Sus scrofa LRRC8A (Leucine rich repeat containing 8 VRAC subunit A)

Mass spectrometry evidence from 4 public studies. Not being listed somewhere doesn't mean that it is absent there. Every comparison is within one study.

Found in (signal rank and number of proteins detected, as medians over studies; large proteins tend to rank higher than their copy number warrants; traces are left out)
  anterior pituitary cells; rank 800 of 6400 (1 study)
  pancreatic ductal organoids; rank 3400 of 8300 (1 study)
  cerebral cortex; rank 2500 of 4600 (1 study)
  caudate nucleus; rank 2800 of 5100 (1 study)
  lung; rank 4300 of 6100 (1 study)